Targeted redox-related metabolites in human K562 cells extracted with acidified acetonitrile–methanol–water

K562 is a human chronic myeloid leukemia cell line that grows in suspension. Here, cultured K562 cells were washed in saline and quenched in a cold 40:40:20 acetonitrile:methanol:water buffer containing 0.1 M formic acid. The extract was then analysed by targeted hydrophilic-interaction LC-MS. This was one of several extraction buffers compared to find the best way to preserve redox-reactive metabolites such as glutathione and the NAD(P) cofactors.

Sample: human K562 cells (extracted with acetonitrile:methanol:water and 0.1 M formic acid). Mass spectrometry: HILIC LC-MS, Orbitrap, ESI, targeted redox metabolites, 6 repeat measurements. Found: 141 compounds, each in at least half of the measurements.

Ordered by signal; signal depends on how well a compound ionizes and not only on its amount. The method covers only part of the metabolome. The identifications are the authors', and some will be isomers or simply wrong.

1. Creatine
2. Phosphocholine
3. Glycerophosphocholine
4. Proline
5. Carnitine
6. Glyceric acid
7. CAR 2:0
8. Betaine
9. Arginine
10. Lactic acid
11. Phosphocreatine
12. Taurine
13. Citric acid
14. Glutathione
15. CAR 5:0
16. Glutamic acid
17. S-Adenosylmethionine
18. Glutamine
19. Alanine
20. Isoleucine
21. Leucine
22. Methionine sulfoxide
23. Creatinine
24. NAD+
25. Histidine
26. CAR 4:0
27. myo-Inositol
28. CAR 3:0
29. GABA
30. Malic acid
31. Tyrosine
32. Asparagine
33. beta-Alanine
34. ADP
35. ATP
36. AMP
37. Glutathione disulfide
38. Nicotinamide
39. Valine
40. UDP-N-acetylglucosamine
41. Lipoic acid
42. Hypoxanthine
43. Hydroxyproline or 5-Aminolevulinic acid
44. Biotin
45. Threonine
46. Phenylalanine
47. Tryptophan
48. Ornithine
49. Pyridoxine
50. Methionine
51. Aspartic acid
52. Choline
53. 2-Hydroxyglutaric acid
54. IMP
55. Citrulline
56. Asymmetric dimethylarginine
57. Adenine
58. 5'-Methylthioadenosine
59. Glycerol 3-phosphate
60. Lysine
61. Deoxycytidine
62. 3-Phosphoglyceric acid
63. Palmitic acid
64. cis-Aconitic acid
65. S-Adenosylhomocysteine
66. UMP
67. Succinic acid
68. UDP-hexose
69. Uric acid
70. Pyridoxal
71. UDP
72. Fumaric acid
73. Argininosuccinic acid
74. Urocanic acid
75. N-Acetylserine
76. UTP
77. Phosphoenolpyruvic acid
78. Glycine
79. Cytidine
80. N-Acetylaspartic acid
81. GDP
82. Guanine
83. Sorbitol
84. Pipecolic acid
85. Sarcosine
86. Hypotaurine
87. 3-Methyl-2-oxovaleric acid
88. NADH
89. NADP+
90. GMP
91. GTP
92. gamma-Glutamylalanine
93. Itaconic acid
94. Inosine
95. Acetyl-CoA
96. Sedoheptulose 7-phosphate
97. Kynurenine
98. 2-Aminoadipic acid
99. Carnosine
100. CDP
101. CMP
102. Cystathionine
103. Hexose phosphate
104. Orotic acid
105. CTP
106. Fructose 1,6-bisphosphate
107. Serine
108. Ureidosuccinic acid
109. Phosphoethanolamine
110. Homocitrulline
111. N-Acetylglutamic acid
112. Xanthine
113. N-Acetylglutamine
114. DHAP
115. 3-Hydroxybutyric acid
116. dTMP
117. Guanosine
118. Cytosine
119. 2-Hydroxybutyric acid
120. Cystine
121. Ascorbic acid
122. dATP
123. cAMP
124. Adenosine
125. N-Formylmethionine | found in 5 of 6
126. Glucose 6-phosphate
127. 3-Hydroxyisobutyric acid
128. Anserine | found in 5 of 6
129. Guanidoacetic acid | found in 5 of 6
130. Ribose 1-phosphate or Ribose 5-phosphate or Ribulose 5-phosphate or 3-Methyllysine
131. NADPH
132. 2,3-Bisphosphoglyceric acid
133. dTTP
134. dCTP
135. 5-Hydroxyindole-3-acetic acid | found in 5 of 6
136. Pseudouridine | found in 5 of 6
137. Kynurenic acid | found in 3 of 6
138. AICAR | found in 5 of 6
139. S-Methylcysteine | found in 4 of 6
140. Xanthosine | found in 5 of 6
141. dUMP | found in 4 of 6

The strongest signals come from creatine, phosphocholine, glycerophosphocholine and proline, along with carnitine and short-chain acylcarnitines. Reduced glutathione gives a stronger signal than its disulfide, and NAD+ is well above NADH, NADP+ and NADPH. Ion intensities depend on how well each compound ionizes, so rank here is only a rough guide to relative amount.